Neurospora crassa NEDD8-activating enzyme E1 catalytic subunit (NCU02532)

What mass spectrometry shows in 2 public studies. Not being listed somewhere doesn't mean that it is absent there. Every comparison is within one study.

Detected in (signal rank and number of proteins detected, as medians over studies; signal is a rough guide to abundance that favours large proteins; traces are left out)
• cultured cells [no. 1900 of 3600 (1 study)]
• conidia [no. 2000 of 3600 (1 study)]
• mycelium [no. 2500 of 3600 (1 study)]